## RFWD2 – E3 ubiquitin-protein ligase COP1 in Homo sapiens

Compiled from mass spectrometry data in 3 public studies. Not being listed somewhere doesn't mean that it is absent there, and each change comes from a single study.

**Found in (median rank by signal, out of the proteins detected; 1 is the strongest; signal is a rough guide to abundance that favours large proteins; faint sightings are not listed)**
  MCF7 cells  #4500 of 8900 (1 study)
  AML cells  #3700 of 5700 (1 study)

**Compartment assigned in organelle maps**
  nucleus  NCI-H1568 cells, NCI-H1975 cells, NCI-H2009 cells